## Oryza sativa PAD1, Proteasome subunit alpha type-7-B [Q0J006]

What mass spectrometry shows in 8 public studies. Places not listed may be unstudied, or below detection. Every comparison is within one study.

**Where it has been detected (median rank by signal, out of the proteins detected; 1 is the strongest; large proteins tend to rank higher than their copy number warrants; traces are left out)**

- seed | #490 of 6000 (1 study)
- leaf | #920 of 7500 (5 studies, 380 to 5500)
- shoot | #1600 of 4300 (1 study)
- leaf (Oryza sativa with Magnaporthe oryzae) | #1000 of 1600 (1 study)
- anther | #1200 of 2000 (1 study)
- shoot (Oryza sativa with Rhizoctonia solani) | #1800 of 4300 (1 study)
- cultured cells | #1200 of 1900 (1 study)